Pathogen-related protein (APZ42_022981), Daphnia magna

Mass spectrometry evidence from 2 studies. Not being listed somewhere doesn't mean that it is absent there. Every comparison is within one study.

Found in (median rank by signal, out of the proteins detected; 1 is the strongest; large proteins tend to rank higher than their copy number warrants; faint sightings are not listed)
- whole organism | #1600 of 2300 (1 study)
- whole body | #2600 of 4400 (1 study)

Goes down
- whole Daphnia magna | polystyrene microplastics vs control | 2.7× (n=5)